Title: Adenylate kinase isoenzyme 1 (AK1) in Chlorocebus sabaeus

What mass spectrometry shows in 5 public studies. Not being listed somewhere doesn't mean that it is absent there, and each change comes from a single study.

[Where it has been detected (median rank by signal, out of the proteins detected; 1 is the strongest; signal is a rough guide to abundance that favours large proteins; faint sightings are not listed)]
• COS-7 cells: rank 1700 of 7900 (1 study)
• Vero E6 cells: rank 1500 of 5100 (2 studies, 1300 to 1700)
• Vero E6 cells (Chlorocebus sabaeus with Severe acute respiratory syndrome coronavirus 2): rank 1700 of 4300 (4 studies, 1100 to 2000)